Title: Sus scrofa GSS (Glutathione synthetase)

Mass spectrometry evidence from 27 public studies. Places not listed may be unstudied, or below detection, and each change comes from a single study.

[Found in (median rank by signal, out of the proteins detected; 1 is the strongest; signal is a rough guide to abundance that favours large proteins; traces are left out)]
- pancreatic ductal organoids; no. 550 of 8300 (1 study)
- pancreas; no. 520 of 6500 (2 studies, 410 to 620)
- IPEC-J2 cells (Sus scrofa with Salmonella enterica); no. 370 of 2100 (1 study)
- IPEC-J2 cells; no. 390 of 2000 (1 study)
- stomach fundus; no. 460 of 2400 (1 study)
- pituitary gland; no. 860 of 6400 (1 study)
- artery; no. 550 of 2100 (1 study)
- kidney; no. 700 of 3300 (1 study)
- blood plasma; no. 400 of 1000 (1 study)
- endometrium; no. 910 of 5100 (1 study)
- liver; no. 780 of 3700 (2 studies, 500 to 1100)
- oocytes; no. 570 of 1700 (1 study)
- lung; no. 970 of 4600 (1 study)
- lung; no. 1000 of 4200 (2 studies, 900 to 1100)
- caudate nucleus; no. 1700 of 5100 (1 study)
- fermented sausage (Sus scrofa with Lactococcus lactis); no. 1100 of 1900 (1 study)
- lung lower lobe; no. 1400 of 3200 (1 study)
- cecum; no. 1500 of 3500 (1 study)
- duodenum; no. 1500 of 3500 (1 study)
- airway leukocytes; no. 1300 of 2400 (1 study)
- proximal colon; no. 1700 of 3500 (1 study)
- breast; no. 1300 of 2200 (1 study)
- peripheral blood mononuclear cells; no. 1500 of 2800 (1 study)
- stomach pylorus; no. 1600 of 3000 (1 study)
- lung upper lobe; no. 1600 of 2900 (1 study)
- left atrium; no. 2200 of 5200 (1 study)
- right atrium; no. 2200 of 5200 (1 study)
- left ventricle; no. 2300 of 5000 (1 study)
- right ventricle; no. 2300 of 5000 (1 study)
- ileum; no. 1900 of 3300 (1 study)
- cerebral cortex; no. 2200 of 4600 (1 study)
- granulosa cells; no. 2200 of 3700 (2 studies, 2100 to 2300)
- jejunum; no. 2100 of 3500 (1 study)
- anterior pituitary cells; no. 3100 of 6400 (1 study)
- longissimus dorsi muscle; no. 2900 of 5100 (1 study)

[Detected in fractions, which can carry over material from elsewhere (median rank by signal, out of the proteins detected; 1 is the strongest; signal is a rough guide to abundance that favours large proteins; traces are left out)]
- kidney, cytosol; no. 230 of 1600 (1 study)
- seminal plasma, extracellular vesicles; no. 370 of 1700 (1 study)
- artery, decellularized extracellular matrix; no. 670 of 2400 (1 study)